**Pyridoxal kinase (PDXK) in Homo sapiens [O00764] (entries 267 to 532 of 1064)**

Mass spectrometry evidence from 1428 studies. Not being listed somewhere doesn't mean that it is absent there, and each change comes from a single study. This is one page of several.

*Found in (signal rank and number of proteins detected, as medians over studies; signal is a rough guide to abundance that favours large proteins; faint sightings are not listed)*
sweat — rank 450 of 920 (2 studies, 430 to 470)
nasal epithelium ALI culture (Homo sapiens with Severe acute respiratory syndrome coronavirus 2) — rank 980 of 4300 (1 study)
brain endothelial cells — rank 1400 of 8500 (1 study)
jejunal enterocytes — rank 1200 of 6200 (1 study)
saliva — rank 420 of 800 (6 studies, 300 to 520)
NCI-H660 cells — rank 1500 of 9500 (1 study)
cardiac endothelial cells — rank 1400 of 8400 (1 study)
DLD-1 cells — rank 980 of 4200 (8 studies, middle half 900 to 1100)
CaOV3 cells — rank 1100 of 5000 (1 study)
honeycomb cyst airway — rank 900 of 3500 (1 study)
LX-2 cells — rank 1300 of 7300 (2 studies, 1100 to 1500)
SK-BR-3 cells — rank 1100 of 5600 (3 studies, 550 to 1300)
Caki-1 cells — rank 710 of 2200 (3 studies, 340 to 1100)
patient-derived glioblastoma cells — rank 970 of 4100 (1 study)
stem cell-derived cardiomyocyte aggregates — rank 960 of 4000 (1 study)
A549 cells (Homo sapiens with Simian adenovirus Y25 with Severe acute respiratory syndrome coronavirus 2) — rank 1200 of 6400 (1 study)
colorectal adenoma — rank 1100 of 5200 (2 studies)
soleus muscle — rank 1000 of 4700 (2 studies, 1000 to 1100)
DU145 cells — rank 1200 of 6200 (2 studies)
SW480 and SW620 cells — rank 930 of 3700 (1 study)
hTERT-BJ-5ta fibroblasts — rank 740 of 2300 (1 study)
glomeruli — rank 950 of 3800 (2 studies, 840 to 1100)
pericytes (Homo sapiens with Severe acute respiratory syndrome coronavirus 2) — rank 1200 of 6500 (1 study)
3D intestinal model — rank 500 of 1100 (1 study)
colon mucosa — rank 940 of 3700 (4 studies, 500 to 1600)
myoblasts — rank 800 of 2700 (2 studies, 600 to 1000)
memory T cells — rank 1200 of 5500 (1 study)
granulosa cells — rank 980 of 4000 (4 studies, 680 to 1400)
intermediate monocytes — rank 1000 of 4100 (1 study)
cartilage chondrocytes — rank 860 of 3100 (1 study)
MFM223 and MDA-MB-231 cells — rank 1300 of 6900 (1 study)
prostate — rank 780 of 2500 (4 studies, 390 to 880)
lung microvascular endothelial cells — rank 1100 of 4600 (1 study)
motor cortex — rank 860 of 3000 (1 study)
SNU-387 cells — rank 1200 of 6300 (2 studies, 1200 to 1300)
RPMI-8226 cells — rank 1200 of 6200 (2 studies, 1000 to 1400)
jejunal mucosa — rank 1300 of 6400 (1 study)
lung — rank 890 of 3200 (10 studies, middle half 680 to 930)
prefrontal cortex — rank 640 of 1600 (3 studies, 570 to 1100)
1321N1 cells — rank 1600 of 11000 (1 study)
BEAS-2B cells — rank 1100 of 5100 (2 studies, 600 to 1700)
gingival crevicular fluid — rank 470 of 880 (1 study)
conventional CD4+ T cells — rank 860 of 3000 (1 study)
NB4 cells — rank 1100 of 4900 (2 studies, 830 to 1400)
OCI cells — rank 850 of 2900 (1 study)
head and neck squamous cell carcinoma tumor — rank 1500 of 9200 (1 study)
pelvis bone marrow — rank 1200 of 5500 (1 study)
rectal cancer — rank 1000 of 4000 (1 study)
MM6 cells — rank 1200 of 5900 (1 study)
gingival crevicular fluid (Homo sapiens with microbial community) — rank 790 of 2500 (1 study)
skull bone marrow — rank 1000 of 4300 (1 study)
dental pulp — rank 470 of 870 (1 study)
CD3+ T cells — rank 890 of 3100 (1 study)
NUGC cells — rank 760 of 2200 (1 study)
pleura — rank 1200 of 5500 (1 study)
trophectoderm-like cells — rank 1500 of 8600 (1 study)
AGS cells — rank 1200 of 5300 (3 studies, 840 to 1300)
MDA-MB-468 cells — rank 1200 of 5600 (5 studies, 750 to 1300)
HFE cells — rank 660 of 1700 (1 study)
pancreatic ductal adenocarcinoma xenograft (Homo sapiens with Mus musculus) — rank 850 of 2800 (1 study)
regulatory T cells — rank 900 of 3100 (1 study)
SNU-475 cells — rank 520 of 1000 (1 study)
iPSC-derived cortical neurons — rank 1200 of 5500 (2 studies, 600 to 1800)
JHOC-5 cells — rank 1300 of 6900 (2 studies, 1300 to 1400)
low-grade serous ovarian carcinoma cell lines — rank 1200 of 5500 (1 study)
SQ20B cells — rank 920 of 3200 (1 study)
H1944 cells — rank 840 of 2700 (1 study)
ovarian clear cell carcinoma cells — rank 1300 of 6100 (1 study)
Huh7 cells (Homo sapiens with MERS coronavirus) — rank 1400 of 6900 (1 study)
bronchial epithelial cells — rank 1100 of 4600 (2 studies, 340 to 1900)
MCF7 cells — rank 1100 of 4200 (35 studies, middle half 620 to 1300)
bone marrow mesenchymal stromal cells — rank 1100 of 4800 (2 studies, 570 to 1700)
HGEK-16 gingival keratinocytes (Homo sapiens with Aggregatibacter actinomycetemcomitans) — rank 950 of 3300 (1 study)
VCaP cells — rank 1300 of 6300 (2 studies, 970 to 1600)
HaCaT cells — rank 1000 of 3900 (7 studies, 560 to 1900)
H226 cells — rank 930 of 3100 (1 study)
ARPE-19 cells — rank 1300 of 6600 (2 studies, 500 to 2200)
MCF7 and T47D cells — rank 1400 of 7400 (1 study)
thoracic aorta — rank 1400 of 6800 (1 study)
endometrial organoids — rank 540 of 1100 (1 study)
SW620 cells — rank 1200 of 5000 (6 studies, 990 to 2200)
tumor pericytes — rank 1200 of 5600 (1 study)
mammary xenograft tumor (Homo sapiens with Mus musculus) — rank 1500 of 8100 (1 study)
Huh7 xenograft tumor (Homo sapiens with Mus musculus) — rank 1100 of 4400 (1 study)
SK-MEL-28 cells — rank 1700 of 11000 (1 study)
A1847 cells — rank 1100 of 4400 (1 study)
K562 cells — rank 1300 of 5900 (24 studies, middle half 990 to 2000)
dorsal subventricular zone — rank 470 of 770 (1 study)
mesenchymal stem cells — rank 1300 of 6300 (3 studies, 860 to 4000)
oral squamous cell carcinoma — rank 1100 of 4600 (1 study)
abdominal aorta — rank 420 of 600 (1 study)
endothelial colony forming cells — rank 1600 of 8300 (1 study)
olfactory mucosa — rank 980 of 3300 (1 study)
AC16 cells — rank 1400 of 6500 (2 studies, 1300 to 1400)
NCI-H1975 cells — rank 940 of 3000 (1 study)
HFF-1 cells (Homo sapiens with Human betaherpesvirus 5) — rank 1200 of 5100 (1 study)
sperm — rank 1100 of 4000 (7 studies, 620 to 1600)
NT2 cells — rank 1300 of 6100 (2 studies, 900 to 1800)
iris — rank 900 of 2800 (1 study)
oocytes — rank 750 of 1900 (1 study)
HPDE cells — rank 860 of 2500 (1 study)
SiHa cells (Homo sapiens with Human papillomavirus type 16) — rank 1100 of 3900 (1 study)
CD8+ T cell clones — rank 920 of 2800 (1 study)
MD55A3 cells — rank 1500 of 7700 (1 study)
ovary — rank 1000 of 3600 (2 studies, 940 to 1100)
skin — rank 1000 of 3400 (10 studies, middle half 810 to 1100)
ERα-CALUX cells — rank 1200 of 4700 (1 study)
IMR-90 cells — rank 1500 of 7500 (1 study)
OE33 cells — rank 1200 of 4600 (2 studies, 1100 to 1300)
liver — rank 1200 of 4700 (21 studies, middle half 860 to 1400)
pelvis — rank 1300 of 5400 (1 study)
breast tumor — rank 990 of 3200 (7 studies, 550 to 1700)
iPSC-derived cardiac cells — rank 1400 of 6800 (1 study)
pancreatic tumor epithelium — rank 990 of 3200 (1 study)
fibroblasts (Homo sapiens with Murine respirovirus) — rank 1500 of 7300 (1 study)
Panc-1 cells — rank 1300 of 5600 (8 studies, middle half 1000 to 1600)
KM12SM cells — rank 1400 of 6700 (1 study)
thyroid — rank 780 of 1900 (3 studies, 620 to 1200)
NCI-H929 cells — rank 1600 of 8500 (1 study)
PeTa cells — rank 1100 of 3700 (1 study)
primary hepatocytes — rank 1200 of 4900 (3 studies, 910 to 1400)
small airway — rank 920 of 2600 (1 study)
KMS-34 cells — rank 1200 of 4700 (1 study)
Calu-3 cells (Homo sapiens with Severe acute respiratory syndrome coronavirus 2) — rank 1500 of 7400 (4 studies, 340 to 2300)
coronary artery smooth muscle cells — rank 1100 of 3600 (2 studies, 980 to 1200)
Burkitt lymphoma tumor — rank 1300 of 4900 (1 study)
SU-DIPGXIII cells — rank 920 of 2600 (1 study)
HepG2 cells — rank 1400 of 6000 (20 studies, middle half 1100 to 2000)
colon — rank 1200 of 4300 (9 studies, middle half 1100 to 1300)
EBC-1 cells — rank 1300 of 5000 (2 studies, 780 to 1800)
carotid artery — rank 850 of 2200 (1 study)
esophagus — rank 960 of 2800 (6 studies, 640 to 2500)
Tig120 fibroblasts — rank 1100 of 3500 (1 study)
appendix — rank 820 of 2000 (1 study)
pancreatic tumor stroma — rank 800 of 1900 (1 study)
glioblastoma tumor — rank 1000 of 3100 (1 study)
esophageal epithelium — rank 920 of 2500 (1 study)
cardiac fibroblasts — rank 1000 of 3200 (2 studies, 960 to 1100)
OCI-AML2 cells — rank 1300 of 5200 (2 studies, 1200 to 1400)
wound fluid — rank 510 of 750 (1 study)
epithelial cells — rank 990 of 2900 (1 study)
Caco-2 cells (Homo sapiens with Severe acute respiratory syndrome coronavirus 2) — rank 1300 of 5100 (4 studies, 700 to 1900)
HUVEC — rank 1500 of 6500 (5 studies, 1300 to 3500)
internal thoracic artery endothelial cells — rank 1000 of 3000 (1 study)
hTERT RPE-1 cells — rank 1600 of 7100 (3 studies, 1300 to 2400)
HCCLM3 cells — rank 1400 of 5800 (1 study)
heart left ventricle — rank 1000 of 3100 (5 studies, 650 to 1400)
HGEK-16 gingival keratinocytes (Homo sapiens with Aggregatibacter aphrophilus with Aggregatibacter actinomycetemcomitans) — rank 1100 of 3300 (1 study)
cardiac microtissue — rank 1100 of 3300 (1 study)
leukocytes — rank 560 of 880 (1 study)
HMC3 cells — rank 1700 of 8100 (2 studies, 1000 to 2400)
vertebral bone marrow — rank 520 of 760 (1 study)
renal proximal tubular epithelial cells (Homo sapiens with BK polyomavirus) — rank 1600 of 7500 (1 study)
OKF6/TERT1 cells — rank 1200 of 4100 (1 study)
carotid atherosclerotic plaque — rank 1000 of 3000 (2 studies, 1000 to 1100)
Huh-7 Lunet cells — rank 990 of 2700 (1 study)
drain fluid — rank 730 of 1500 (1 study)
hepatocyte spheroids — rank 1100 of 3200 (3 studies, 880 to 1100)
HEK293 Flp-In cells — rank 1800 of 8400 (1 study)
SW1463 cells — rank 1800 of 8600 (1 study)
OV81.2 cells — rank 1600 of 7200 (1 study)
interventricular septum — rank 1400 of 5400 (1 study)
T24 cells — rank 1500 of 5700 (3 studies, 1200 to 1600)
infrarenal aorta — rank 930 of 2300 (1 study)
bone marrow plasma cells — rank 1400 of 4900 (2 studies, 800 to 1900)
SUM159PT cells — rank 1400 of 5600 (5 studies, 1100 to 2200)
cortical neurons — rank 890 of 2200 (1 study)
CD8+ T cells — rank 980 of 2600 (1 study)
H460 cells — rank 1600 of 6500 (1 study)
PLB-985 cells — rank 1500 of 5900 (1 study)
UPMD2 cells — rank 1100 of 3200 (1 study)
lymph node — rank 870 of 2000 (1 study)
tumor interstitial fluid — rank 920 of 2200 (1 study)
renal proximal tubular epithelial cells — rank 1700 of 7500 (1 study)
kidney tubular epithelial cells — rank 1900 of 9200 (1 study)
subplate — rank 560 of 830 (1 study)
SGBS preadipocytes — rank 1000 of 2600 (1 study)
VL-17A cells — rank 1500 of 6100 (1 study)
LNCaP cells — rank 1400 of 5000 (8 studies, middle half 1200 to 1500)
OCI-AML5 cells — rank 1500 of 5900 (1 study)
MCF10A cells — rank 1300 of 4500 (10 studies, middle half 860 to 1500)
differentiated neural progenitor cells — rank 1500 of 5900 (1 study)
colon cancer cells — rank 1500 of 6100 (1 study)
cerebellar white matter — rank 590 of 890 (1 study)
SIG-M5 cells — rank 1500 of 5800 (1 study)
femoral artery — rank 1200 of 3600 (1 study)
RKO cells — rank 1500 of 5600 (8 studies, middle half 1400 to 1700)
UPMM3 cells — rank 1100 of 3200 (1 study)
cardiac organoids — rank 1400 of 5200 (2 studies, 1400 to 1500)
low-density neutrophils — rank 1100 of 3200 (1 study)
U937 cells — rank 1500 of 5400 (6 studies, 1200 to 2300)
cerebral organoids — rank 1500 of 5400 (9 studies, middle half 1300 to 2400)
bone marrow leukemic blasts — rank 930 of 2200 (1 study)
THP-1 cells — rank 1400 of 4800 (17 studies, middle half 1100 to 1800)
midbrain organoids — rank 1300 of 4400 (2 studies, 790 to 1900)
tonsil — rank 1200 of 3600 (2 studies, 870 to 1500)
liver spheroids — rank 1600 of 5900 (1 study)
UMRC-2 cells — rank 990 of 2400 (1 study)
WPMY-1 cells — rank 1100 of 3100 (1 study)
MV4-11 cells — rank 1600 of 6300 (6 studies, 1300 to 3300)
LS174T cells — rank 1400 of 4700 (2 studies, 780 to 2000)
SD-1 cells — rank 1500 of 5700 (1 study)
medulloblastoma — rank 1800 of 7700 (2 studies, 1200 to 2300)
podocytes — rank 1000 of 2700 (2 studies, 580 to 1500)
MRC-5 cells — rank 1400 of 4700 (2 studies, 690 to 2100)
glioma stem cells — rank 1700 of 7000 (3 studies, 1400 to 3700)
PC-3 and PC-3M cells — rank 1000 of 2600 (1 study)
lymphoblastoid cells — rank 1200 of 3600 (2 studies, 1000 to 1400)
MKL-1 cells (Homo sapiens with Merkel cell polyomavirus) — rank 1300 of 3900 (1 study)
HEK293T cells — rank 1500 of 5500 (42 studies, middle half 1100 to 2100)
bone marrow stromal stem cells — rank 1200 of 3700 (1 study)
stratum corneum — rank 1200 of 3500 (1 study)
AML blasts — rank 1600 of 5800 (2 studies, 1500 to 1600)
meibomian gland carcinoma cells — rank 1300 of 3800 (1 study)
meningioma — rank 670 of 1100 (3 studies, 86 to 690)
mural thrombus — rank 860 of 1700 (1 study)
22Rv1 cells — rank 1500 of 5100 (9 studies, middle half 1300 to 1800)
ML-2 cells — rank 1600 of 5800 (1 study)
BT40 cells — rank 1400 of 4600 (1 study)
vertebra — rank 1600 of 5700 (1 study)
OCI-AML3 cells — rank 1300 of 4100 (3 studies, 920 to 1800)
foreskin fibroblasts — rank 1100 of 3000 (3 studies, 600 to 2500)
induced regulatory T cells — rank 1200 of 3500 (1 study)
OVCAR-3 cells — rank 1900 of 8700 (2 studies, 1200 to 2700)
Huh7 cells — rank 1800 of 7300 (10 studies, middle half 1600 to 2400)
SeAx cells — rank 1200 of 3500 (1 study)
iPSC-derived neurons — rank 1700 of 6800 (6 studies, 1500 to 2200)
ME-1 cells — rank 1600 of 5800 (1 study)
Ramos cells — rank 1400 of 4500 (5 studies, 1300 to 2700)
C3A cells — rank 1200 of 3400 (1 study)
PL-21 cells — rank 1600 of 5700 (1 study)
giant cell tumor of bone cells — rank 1800 of 7000 (1 study)
lung adenocarcinoma cells — rank 1800 of 7100 (2 studies, 970 to 2600)
dermal fibroblasts — rank 1600 of 5300 (10 studies, middle half 1300 to 1800)
olfactory neuroepithelial cells — rank 1200 of 2900 (1 study)
telencephalic organoids — rank 1600 of 5900 (1 study)
A673 cells — rank 1700 of 5900 (2 studies, 1500 to 1800)
NCI-H838 cells — rank 1200 of 3100 (1 study)
SK-HEP-1 cells — rank 1300 of 3600 (1 study)
HMEC-1 cells — rank 1300 of 3300 (1 study)
myotubes — rank 1300 of 3500 (2 studies, 1100 to 1400)
brainstem organoids — rank 1200 of 3000 (1 study)
adipose-derived stem cells — rank 1200 of 3100 (1 study)
DKFZ-BT66 cells — rank 1700 of 5700 (1 study)
aortic endothelial cells — rank 1700 of 6100 (2 studies, 1400 to 2100)
bronchoalveolar lavage fluid — rank 950 of 1800 (5 studies, 400 to 1300)
induced hepatocytes — rank 1700 of 5900 (1 study)
JeKo-1 cells — rank 1600 of 5500 (1 study)
duodenum — rank 850 of 1500 (1 study)
WI-38 cells — rank 1100 of 2500 (1 study)
skull — rank 1400 of 4200 (2 studies, 1400 to 1500)
SNU-C5 cells (Homo sapiens with Escherichia coli) — rank 2100 of 9100 (1 study)
HGEK-16 gingival keratinocytes (Homo sapiens with Aggregatibacter aphrophilus) — rank 1300 of 3300 (1 study)
skeletal muscle myotubes — rank 1300 of 3400 (2 studies, 830 to 1800)
iPSC-derived midbrain progenitor cells — rank 1800 of 6700 (1 study)
BxPC-3 cells — rank 1300 of 3300 (3 studies, 1200 to 1300)
HCT116 cells — rank 1600 of 5300 (33 studies, middle half 1400 to 2000)
menstrual blood-derived mesenchymal stem cells — rank 800 of 1300 (1 study)
iPSC-derived astrocytes — rank 1900 of 6800 (4 studies, 680 to 3200)
CD4+ T cells — rank 1600 of 5300 (2 studies, 980 to 2300)
urine — rank 1000 of 2100 (4 studies, 650 to 1300)
HGEK-16 gingival keratinocytes — rank 1300 of 3100 (1 study)
thrombus — rank 950 of 1800 (2 studies, 760 to 1100)
mitral valve — rank 1200 of 3000 (1 study)
THP-1 cells (Homo sapiens with Mycobacterium marinum) — rank 1300 of 3100 (1 study)
neural progenitor cells — rank 1700 of 5700 (5 studies, 870 to 2400)